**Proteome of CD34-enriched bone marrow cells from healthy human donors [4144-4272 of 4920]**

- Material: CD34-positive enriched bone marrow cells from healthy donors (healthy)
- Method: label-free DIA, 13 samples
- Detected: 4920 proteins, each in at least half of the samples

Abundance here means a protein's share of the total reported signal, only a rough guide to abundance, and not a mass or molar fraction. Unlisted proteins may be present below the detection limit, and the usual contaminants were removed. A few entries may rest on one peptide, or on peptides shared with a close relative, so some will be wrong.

{"rank": 4144, "gene name": "INTS14", "accession": "Q96SY0", "name": "Integrator complex subunit 14", "share (ppm)": 14, "found in": "11/13"}
{"rank": 4145, "gene name": "PHF14", "accession": "O94880", "name": "PHD finger protein 14", "share (ppm)": 14, "found in": "12/13"}
{"rank": 4146, "gene name": "DHCR7", "accession": "Q9UBM7", "name": "7-dehydrocholesterol reductase", "share (ppm)": 14, "found in": "8/13"}
{"rank": 4147, "gene name": "EIF4ENIF1", "accession": "Q9NRA8", "name": "Eukaryotic translation initiation factor 4E transporter", "share (ppm)": 14, "found in": "9/13"}
{"rank": 4148, "gene name": "ENG", "accession": "P17813", "name": "Endoglin", "share (ppm)": 14, "found in": "10/13"}
{"rank": 4149, "gene name": "ERCC3", "accession": "P19447", "name": "General transcription and DNA repair factor IIH helicase/translocase subunit XPB", "share (ppm)": 14, "found in": "12/13"}
{"rank": 4150, "gene name": "STK11IP", "accession": "Q8N1F8", "name": "Serine/threonine-protein kinase 11-interacting protein", "share (ppm)": 14, "found in": "8/13"}
{"rank": 4151, "gene name": "HNMT", "accession": "P50135", "name": "Histamine N-methyltransferase", "share (ppm)": 14, "found in": "8/13"}
{"rank": 4152, "gene name": "RTN4IP1", "accession": "Q8WWV3", "name": "NAD(P)H oxidoreductase RTN4IP1, mitochondrial", "share (ppm)": 14, "found in": "9/13"}
{"rank": 4153, "gene name": "CMAS", "accession": "Q8NFW8", "name": "N-acylneuraminate cytidylyltransferase", "share (ppm)": 14, "found in": "9/13"}
{"rank": 4154, "gene name": "VCAN", "accession": "P13611", "name": "Versican core protein", "share (ppm)": 14, "found in": "10/13"}
{"rank": 4155, "gene name": "AHCTF1", "accession": "Q8WYP5", "name": "Protein ELYS", "share (ppm)": 14, "found in": "13/13"}
{"rank": 4156, "gene name": "ZNF638", "accession": "Q14966", "name": "Zinc finger protein 638", "share (ppm)": 14, "found in": "12/13"}
{"rank": 4157, "gene name": "MORF4L2", "accession": "Q15014", "name": "Mortality factor 4-like protein 2", "share (ppm)": 14, "found in": "12/13"}
{"rank": 4158, "gene name": "ZMYM4", "accession": "Q5VZL5", "name": "Zinc finger MYM-type protein 4", "share (ppm)": 14, "found in": "9/13"}
{"rank": 4159, "gene name": "KIN", "accession": "O60870", "name": "DNA/RNA-binding protein KIN17", "share (ppm)": 14, "found in": "10/13"}
{"rank": 4160, "gene name": "UBR5", "accession": "O95071", "name": "E3 ubiquitin-protein ligase UBR5", "share (ppm)": 14, "found in": "13/13"}
{"rank": 4161, "gene name": "SMPD4", "accession": "Q9NXE4", "name": "Sphingomyelin phosphodiesterase 4", "share (ppm)": 14, "found in": "13/13"}
{"rank": 4162, "gene name": "MIF4GD", "accession": "A9UHW6", "name": "MIF4G domain-containing protein", "share (ppm)": 14, "found in": "11/13"}
{"rank": 4163, "gene name": "C1orf174", "accession": "Q8IYL3", "name": "UPF0688 protein C1orf174", "share (ppm)": 14, "found in": "13/13"}
{"rank": 4164, "gene name": "POLE", "accession": "Q07864", "name": "DNA polymerase epsilon catalytic subunit A", "share (ppm)": 14, "found in": "12/13"}
{"rank": 4165, "gene name": "RNF31", "accession": "Q96EP0", "name": "E3 ubiquitin-protein ligase RNF31", "share (ppm)": 14, "found in": "12/13"}
{"rank": 4166, "gene name": "NDRG2", "accession": "Q9UN36", "name": "Protein NDRG2", "share (ppm)": 14, "found in": "11/13"}
{"rank": 4167, "gene name": "SAMSN1", "accession": "Q9NSI8", "name": "SAM domain-containing protein SAMSN-1", "share (ppm)": 14, "found in": "8/13"}
{"rank": 4168, "gene name": "COG4", "accession": "Q9H9E3", "name": "Conserved oligomeric Golgi complex subunit 4", "share (ppm)": 14, "found in": "13/13"}
{"rank": 4169, "gene name": "IQGAP3", "accession": "Q86VI3", "name": "Ras GTPase-activating-like protein IQGAP3", "share (ppm)": 14, "found in": "8/13"}
{"rank": 4170, "gene name": "AGAP2", "accession": "Q99490", "name": "Arf-GAP with GTPase, ANK repeat and PH domain-containing protein 2", "share (ppm)": 14, "found in": "12/13"}
{"rank": 4171, "gene name": "ATAD2", "accession": "Q6PL18", "name": "ATPase family AAA domain-containing protein 2", "share (ppm)": 14, "found in": "12/13"}
{"rank": 4172, "gene name": "FAM91A1", "accession": "Q658Y4", "name": "Protein FAM91A1", "share (ppm)": 14, "found in": "11/13"}
{"rank": 4173, "gene name": "RBBP6", "accession": "Q7Z6E9", "name": "E3 ubiquitin-protein ligase RBBP6", "share (ppm)": 14, "found in": "13/13"}
{"rank": 4174, "gene name": "MTHFD1L", "accession": "Q6UB35", "name": "Monofunctional C1-tetrahydrofolate synthase, mitochondrial", "share (ppm)": 14, "found in": "12/13"}
{"rank": 4175, "gene name": "PIEZO1", "accession": "Q92508", "name": "Piezo-type mechanosensitive ion channel component 1", "share (ppm)": 14, "found in": "10/13"}
{"rank": 4176, "gene name": "USP19", "accession": "O94966", "name": "Ubiquitin carboxyl-terminal hydrolase 19", "share (ppm)": 14, "found in": "9/13"}
{"rank": 4177, "gene name": "APTX", "accession": "Q7Z2E3", "name": "Aprataxin", "share (ppm)": 14, "found in": "9/13"}
{"rank": 4178, "gene name": "RNF214", "accession": "Q8ND24", "name": "RING finger protein 214", "share (ppm)": 14, "found in": "12/13"}
{"rank": 4179, "gene name": "WDR75", "accession": "Q8IWA0", "name": "WD repeat-containing protein 75", "share (ppm)": 14, "found in": "13/13"}
{"rank": 4180, "gene name": "PLXNB2", "accession": "O15031", "name": "Plexin-B2", "share (ppm)": 14, "found in": "12/13"}
{"rank": 4181, "gene name": "NOMO1", "accession": "Q15155", "name": "BOS complex subunit NOMO1", "share (ppm)": 14, "found in": "12/13"}
{"rank": 4182, "gene name": "CDC16", "accession": "Q13042", "name": "Cell division cycle protein 16 homolog", "share (ppm)": 14, "found in": "10/13"}
{"rank": 4183, "gene name": "SELENOO", "accession": "Q9BVL4", "name": "Protein adenylyltransferase SelO, mitochondrial", "share (ppm)": 14, "found in": "10/13"}
{"rank": 4184, "gene name": "SLC39A3", "accession": "Q9BRY0", "name": "Zinc transporter ZIP3", "share (ppm)": 14, "found in": "7/13"}
{"rank": 4185, "gene name": "ASCC1", "accession": "Q8N9N2", "name": "Activating signal cointegrator 1 complex subunit 1", "share (ppm)": 14, "found in": "13/13"}
{"rank": 4186, "gene name": "MAOA", "accession": "P21397", "name": "Amine oxidase [flavin-containing] A", "share (ppm)": 14, "found in": "7/13"}
{"rank": 4187, "gene name": "APAF1", "accession": "O14727", "name": "Apoptotic protease-activating factor 1", "share (ppm)": 14, "found in": "13/13"}
{"rank": 4188, "gene name": "HMBOX1", "accession": "Q6NT76", "name": "Homeobox-containing protein 1", "share (ppm)": 13, "found in": "8/13"}
{"rank": 4189, "gene name": "NAIP", "accession": "Q13075", "name": "Baculoviral IAP repeat-containing protein 1", "share (ppm)": 13, "found in": "8/13"}
{"rank": 4190, "gene name": "KIF13B", "accession": "Q9NQT8", "name": "Kinesin-like protein KIF13B", "share (ppm)": 13, "found in": "12/13"}
{"rank": 4191, "gene name": "WDR48", "accession": "Q8TAF3", "name": "WD repeat-containing protein 48", "share (ppm)": 13, "found in": "11/13"}
{"rank": 4192, "gene name": "AKAP13", "accession": "Q12802", "name": "A-kinase anchor protein 13", "share (ppm)": 13, "found in": "13/13"}
{"rank": 4193, "gene name": "NCOR1", "accession": "O75376", "name": "Nuclear receptor corepressor 1", "share (ppm)": 13, "found in": "13/13"}
{"rank": 4194, "gene name": "TAF5", "accession": "Q15542", "name": "Transcription initiation factor TFIID subunit 5", "share (ppm)": 13, "found in": "7/13"}
{"rank": 4195, "gene name": "LRRC25", "accession": "Q8N386", "name": "Leucine-rich repeat-containing protein 25", "share (ppm)": 13, "found in": "13/13"}
{"rank": 4196, "gene name": "VPS11", "accession": "Q9H270", "name": "Vacuolar protein sorting-associated protein 11 homolog", "share (ppm)": 13, "found in": "12/13"}
{"rank": 4197, "gene name": "BRPF1", "accession": "P55201", "name": "Peregrin", "share (ppm)": 13, "found in": "11/13"}
{"rank": 4198, "gene name": "SLC7A5", "accession": "Q01650", "name": "Large neutral amino acids transporter small subunit 1", "share (ppm)": 13, "found in": "10/13"}
{"rank": 4199, "gene name": "PEX19", "accession": "P40855", "name": "Peroxisomal biogenesis factor 19", "share (ppm)": 13, "found in": "12/13"}
{"rank": 4200, "gene name": "FHOD1", "accession": "Q9Y613", "name": "FH1/FH2 domain-containing protein 1", "share (ppm)": 13, "found in": "13/13"}
{"rank": 4201, "gene name": "SLC35B1", "accession": "P78383", "name": "Solute carrier family 35 member B1", "share (ppm)": 13, "found in": "9/13"}
{"rank": 4202, "gene name": "UBE3C", "accession": "Q15386", "name": "Ubiquitin-protein ligase E3C", "share (ppm)": 13, "found in": "12/13"}
{"rank": 4203, "gene name": "ITSN2", "accession": "Q9NZM3", "name": "Intersectin-2", "share (ppm)": 13, "found in": "8/13"}
{"rank": 4204, "gene name": "IGF2R", "accession": "P11717", "name": "Cation-independent mannose-6-phosphate receptor", "share (ppm)": 13, "found in": "10/13"}
{"rank": 4205, "gene name": "IFI30", "accession": "P13284", "name": "Gamma-interferon-inducible lysosomal thiol reductase", "share (ppm)": 13, "found in": "8/13"}
{"rank": 4206, "gene name": "BTAF1", "accession": "O14981", "name": "TATA-binding protein-associated factor 172", "share (ppm)": 13, "found in": "9/13"}
{"rank": 4207, "gene name": "MRPL30", "accession": "Q8TCC3", "name": "Large ribosomal subunit protein uL30m", "share (ppm)": 13, "found in": "12/13"}
{"rank": 4208, "gene name": "INTS1", "accession": "Q8N201", "name": "Integrator complex subunit 1", "share (ppm)": 13, "found in": "13/13"}
{"rank": 4209, "gene name": "SP110", "accession": "Q9HB58", "name": "Sp110 nuclear body protein", "share (ppm)": 13, "found in": "8/13"}
{"rank": 4210, "gene name": "RFX5", "accession": "P48382", "name": "DNA-binding protein RFX5", "share (ppm)": 13, "found in": "12/13"}
{"rank": 4211, "gene name": "CCDC117", "accession": "Q8IWD4", "name": "Coiled-coil domain-containing protein 117", "share (ppm)": 13, "found in": "10/13"}
{"rank": 4212, "gene name": "CCDC134", "accession": "Q9H6E4", "name": "Coiled-coil domain-containing protein 134", "share (ppm)": 13, "found in": "8/13"}
{"rank": 4213, "gene name": "ALG13", "accession": "Q9NP73", "name": "UDP-N-acetylglucosamine transferase subunit ALG13", "share (ppm)": 13, "found in": "9/13"}
{"rank": 4214, "gene name": "PNISR", "accession": "Q8TF01", "name": "Arginine/serine-rich protein PNISR", "share (ppm)": 13, "found in": "13/13"}
{"rank": 4215, "gene name": "METTL9", "accession": "Q9H1A3", "name": "Protein-L-histidine N-pros-methyltransferase", "share (ppm)": 13, "found in": "13/13"}
{"rank": 4216, "gene name": "PPAN-P2RY11", "accession": "A0A0B4J1V8", "name": "HCG2039996", "share (ppm)": 13, "found in": "13/13"}
{"rank": 4217, "gene name": "OGFOD1", "accession": "Q8N543", "name": "Prolyl 3-hydroxylase OGFOD1", "share (ppm)": 13, "found in": "10/13"}
{"rank": 4218, "gene name": "ARHGAP30", "accession": "Q7Z6I6", "name": "Rho GTPase-activating protein 30", "share (ppm)": 13, "found in": "13/13"}
{"rank": 4219, "gene name": "MMGT1", "accession": "Q8N4V1", "name": "ER membrane protein complex subunit 5", "share (ppm)": 13, "found in": "8/13"}
{"rank": 4220, "gene name": "RIF1", "accession": "Q5UIP0", "name": "Telomere-associated protein RIF1", "share (ppm)": 13, "found in": "13/13"}
{"rank": 4221, "gene name": "FMR1", "accession": "Q06787", "name": "Fragile X messenger ribonucleoprotein 1", "share (ppm)": 13, "found in": "12/13"}
{"rank": 4222, "gene name": "RBM33", "accession": "Q96EV2", "name": "RNA-binding protein 33", "share (ppm)": 13, "found in": "12/13"}
{"rank": 4223, "gene name": "LRSAM1", "accession": "Q6UWE0", "name": "E3 ubiquitin-protein ligase LRSAM1", "share (ppm)": 13, "found in": "11/13"}
{"rank": 4224, "gene name": "FARS2", "accession": "O95363", "name": "Phenylalanine--tRNA ligase, mitochondrial", "share (ppm)": 13, "found in": "12/13"}
{"rank": 4225, "gene name": "GOLGA7", "accession": "Q7Z5G4", "name": "Golgin subfamily A member 7", "share (ppm)": 13, "found in": "9/13"}
{"rank": 4226, "gene name": "MTFR1L", "accession": "Q9H019", "name": "Mitochondrial fission regulator 1-like", "share (ppm)": 13, "found in": "8/13"}
{"rank": 4227, "gene name": "PRNP", "accession": "P04156", "name": "Major prion protein", "share (ppm)": 13, "found in": "9/13"}
{"rank": 4228, "gene name": "AFF1", "accession": "P51825", "name": "AF4/FMR2 family member 1", "share (ppm)": 13, "found in": "10/13"}
{"rank": 4229, "gene name": "TRIM24", "accession": "O15164", "name": "Transcription intermediary factor 1-alpha", "share (ppm)": 13, "found in": "11/13"}
{"rank": 4230, "gene name": "UBE2S", "accession": "Q16763", "name": "Ubiquitin-conjugating enzyme E2 S", "share (ppm)": 13, "found in": "8/13"}
{"rank": 4231, "gene name": "PRKCQ", "accession": "Q04759", "name": "Protein kinase C theta type", "share (ppm)": 13, "found in": "9/13"}
{"rank": 4232, "gene name": "ATL2", "accession": "Q8NHH9", "name": "Atlastin-2", "share (ppm)": 13, "found in": "8/13"}
{"rank": 4233, "gene name": "HIRA", "accession": "P54198", "name": "Protein HIRA", "share (ppm)": 13, "found in": "13/13"}
{"rank": 4234, "gene name": "NAXD", "accession": "Q8IW45", "name": "ATP-dependent (S)-NAD(P)H-hydrate dehydratase", "share (ppm)": 13, "found in": "9/13"}
{"rank": 4235, "gene name": "LDAH", "accession": "Q9H6V9", "name": "Lipid droplet-associated hydrolase", "share (ppm)": 13, "found in": "12/13"}
{"rank": 4236, "gene name": "HIGD2A", "accession": "Q9BW72", "name": "HIG1 domain family member 2A, mitochondrial", "share (ppm)": 13, "found in": "12/13"}
{"rank": 4237, "gene name": "URI1", "accession": "O94763", "name": "Unconventional prefoldin RPB5 interactor 1", "share (ppm)": 13, "found in": "8/13"}
{"rank": 4238, "gene name": "ABL1", "accession": "P00519", "name": "Tyrosine-protein kinase ABL1", "share (ppm)": 13, "found in": "12/13"}
{"rank": 4239, "gene name": "MTMR14", "accession": "Q8NCE2", "name": "Phosphatidylinositol-3,5-bisphosphate 3-phosphatase MTMR14", "share (ppm)": 13, "found in": "12/13"}
{"rank": 4240, "gene name": "TIMMDC1", "accession": "Q9NPL8", "name": "Complex I assembly factor TIMMDC1, mitochondrial", "share (ppm)": 13, "found in": "12/13"}
{"rank": 4241, "gene name": "GPATCH4", "accession": "Q5T3I0", "name": "G patch domain-containing protein 4", "share (ppm)": 13, "found in": "12/13"}
{"rank": 4242, "gene name": "ALG3", "accession": "Q92685", "name": "Dol-P-Man:Man(5)GlcNAc(2)-PP-Dol alpha-1,3-mannosyltransferase", "share (ppm)": 13, "found in": "13/13"}
{"rank": 4243, "gene name": "METTL26", "accession": "Q96S19", "name": "Methyltransferase-like 26", "share (ppm)": 13, "found in": "12/13"}
{"rank": 4244, "gene name": "NECTIN2", "accession": "Q92692", "name": "Nectin-2", "share (ppm)": 13, "found in": "11/13"}
{"rank": 4245, "gene name": "ZFP91", "accession": "Q96JP5", "name": "E3 ubiquitin-protein ligase ZFP91", "share (ppm)": 13, "found in": "13/13"}
{"rank": 4246, "gene name": "RANGRF", "accession": "Q9HD47", "name": "Ran guanine nucleotide release factor", "share (ppm)": 13, "found in": "10/13"}
{"rank": 4247, "gene name": "SYNRG", "accession": "Q9UMZ2", "name": "Synergin gamma", "share (ppm)": 13, "found in": "10/13"}
{"rank": 4248, "gene name": "ORC3", "accession": "Q9UBD5", "name": "Origin recognition complex subunit 3", "share (ppm)": 13, "found in": "13/13"}
{"rank": 4249, "gene name": "PARP14", "accession": "Q460N5", "name": "Protein mono-ADP-ribosyltransferase PARP14", "share (ppm)": 13, "found in": "10/13"}
{"rank": 4250, "gene name": "THTPA", "accession": "Q9BU02", "name": "Thiamine-triphosphatase", "share (ppm)": 13, "found in": "10/13"}
{"rank": 4251, "gene name": "INTS5", "accession": "Q6P9B9", "name": "Integrator complex subunit 5", "share (ppm)": 13, "found in": "13/13"}
{"rank": 4252, "gene name": "TNIP1", "accession": "Q15025", "name": "TNFAIP3-interacting protein 1", "share (ppm)": 13, "found in": "8/13"}
{"rank": 4253, "gene name": "FAM234A", "accession": "Q9H0X4", "name": "Protein FAM234A", "share (ppm)": 13, "found in": "12/13"}
{"rank": 4254, "gene name": "UIMC1", "accession": "Q96RL1", "name": "BRCA1-A complex subunit RAP80", "share (ppm)": 13, "found in": "12/13"}
{"rank": 4255, "gene name": "LRP1", "accession": "Q07954", "name": "Prolow-density lipoprotein receptor-related protein 1", "share (ppm)": 13, "found in": "8/13"}
{"rank": 4256, "gene name": "TBC1D9B", "accession": "Q66K14", "name": "TBC1 domain family member 9B", "share (ppm)": 13, "found in": "12/13"}
{"rank": 4257, "gene name": "MLST8", "accession": "Q9BVC4", "name": "Target of rapamycin complex subunit LST8", "share (ppm)": 13, "found in": "12/13"}
{"rank": 4258, "gene name": "FRYL", "accession": "O94915", "name": "Protein furry homolog-like", "share (ppm)": 13, "found in": "13/13"}
{"rank": 4259, "gene name": "PRKAG1", "accession": "P54619", "name": "5'-AMP-activated protein kinase subunit gamma-1", "share (ppm)": 13, "found in": "13/13"}
{"rank": 4260, "gene name": "FBXO7", "accession": "Q9Y3I1", "name": "F-box only protein 7", "share (ppm)": 13, "found in": "11/13"}
{"rank": 4261, "gene name": "SPEN", "accession": "Q96T58", "name": "Msx2-interacting protein", "share (ppm)": 13, "found in": "11/13"}
{"rank": 4262, "gene name": "PLS3", "accession": "P13797", "name": "Plastin-3", "share (ppm)": 13, "found in": "11/13"}
{"rank": 4263, "gene name": "EPN1", "accession": "Q9Y6I3", "name": "Epsin-1", "share (ppm)": 13, "found in": "9/13"}
{"rank": 4264, "gene name": "MARK2", "accession": "Q7KZI7", "name": "Serine/threonine-protein kinase MARK2", "share (ppm)": 12, "found in": "11/13"}
{"rank": 4265, "gene name": "ANO10", "accession": "Q9NW15", "name": "Anoctamin-10", "share (ppm)": 12, "found in": "7/13"}
{"rank": 4266, "gene name": "HAUS1", "accession": "Q96CS2", "name": "HAUS augmin-like complex subunit 1", "share (ppm)": 12, "found in": "11/13"}
{"rank": 4267, "gene name": "DAG1", "accession": "Q14118", "name": "Dystroglycan 1", "share (ppm)": 12, "found in": "11/13"}
{"rank": 4268, "gene name": "AFG2B", "accession": "Q9BVQ7", "name": "ATPase family gene 2 protein homolog B", "share (ppm)": 12, "found in": "10/13"}
{"rank": 4269, "gene name": "DHRS11", "accession": "Q6UWP2", "name": "Dehydrogenase/reductase SDR family member 11", "share (ppm)": 12, "found in": "12/13"}
{"rank": 4270, "gene name": "KIF15", "accession": "Q9NS87", "name": "Kinesin-like protein KIF15", "share (ppm)": 12, "found in": "12/13"}
{"rank": 4271, "gene name": "PTPRJ", "accession": "Q12913", "name": "Receptor-type tyrosine-protein phosphatase eta", "share (ppm)": 12, "found in": "10/13"}
{"rank": 4272, "gene name": "HIP1", "accession": "O00291", "name": "Huntingtin-interacting protein 1", "share (ppm)": 12, "found in": "8/13"}